## NCU08319 Developmental regulator flbA, variant, Neurospora crassa

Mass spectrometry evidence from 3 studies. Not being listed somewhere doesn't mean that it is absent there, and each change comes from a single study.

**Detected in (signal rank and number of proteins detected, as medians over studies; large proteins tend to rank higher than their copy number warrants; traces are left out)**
- conidia	no. 1200 of 3600 (1 study)
- cultured cells	no. 1300 of 3200 (2 studies, 1300 to 1400)
- mycelium	no. 2000 of 3600 (1 study)